**TAO kinase 3 (TAOK3) in Sus scrofa**

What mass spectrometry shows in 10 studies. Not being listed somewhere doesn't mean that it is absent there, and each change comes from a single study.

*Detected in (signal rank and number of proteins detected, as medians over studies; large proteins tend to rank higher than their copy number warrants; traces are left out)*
- pituitary gland; #1100 of 6400 (1 study)
- blood plasma; #570 of 1000 (1 study)
- cecum; #1300 of 3500 (1 study)
- duodenum; #1300 of 3500 (1 study)
- lung; #1800 of 6100 (1 study)
- ileum; #1400 of 3300 (1 study)
- stomach pylorus; #1300 of 3000 (1 study)
- pancreatic ductal organoids; #2400 of 8300 (1 study)
- jejunum; #1600 of 3500 (1 study)
- lung; #1800 of 4600 (1 study)
- stomach fundus; #1600 of 2400 (1 study)
- pancreas; #3200 of 6500 (2 studies, 3100 to 3300)
- anterior pituitary cells; #3400 of 6400 (1 study)
- left atrium; #3300 of 5200 (1 study)
- right atrium; #3300 of 5200 (1 study)
- left ventricle; #3400 of 5000 (1 study)
- right ventricle; #3500 of 5000 (1 study)